# Equus caballus RALB Ras-related protein Ral-B

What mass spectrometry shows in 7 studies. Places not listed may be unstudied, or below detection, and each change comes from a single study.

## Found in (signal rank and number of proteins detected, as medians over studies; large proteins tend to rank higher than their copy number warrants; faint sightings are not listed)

- endometrium; no. 550 of 2000 (1 study)
- articular cartilage; no. 900 of 3000 (1 study)
- common digital extensor tendon; no. 1200 of 3800 (1 study)
- superficial digital flexor tendon; no. 1300 of 4600 (1 study)
- deep digital flexor tendon; no. 1300 of 3900 (1 study)
- dental pulp; no. 610 of 880 (1 study)
- right ventricle; no. 1400 of 4600 (1 study)
- right atrium; no. 1500 of 4800 (1 study)
- left ventricle; no. 1500 of 4500 (1 study)
- left atrium; no. 1800 of 3800 (2 studies, 1400 to 2100)
- myofibroblasts; no. 2200 of 3200 (1 study)